# Mycobacterium tuberculosis Succinate--CoA ligase [ADP-forming] subunit beta (sucC)

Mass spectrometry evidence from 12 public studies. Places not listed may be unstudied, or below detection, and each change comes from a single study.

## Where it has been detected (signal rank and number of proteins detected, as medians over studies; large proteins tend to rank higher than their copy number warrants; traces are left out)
cultured cells: #76 of 2000 (11 studies, middle half 60 to 170)

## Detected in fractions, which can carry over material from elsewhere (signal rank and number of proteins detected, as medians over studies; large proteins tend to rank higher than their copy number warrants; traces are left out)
cultured cells, culture medium: #110 of 760 (2 studies, 18 to 200)

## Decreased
acid stress pH 4.5 vs pH 6.5 [culture filtrate of Mycobacterium tuberculosis clinical isolate S169 cultures]: 3.7-fold (n=3)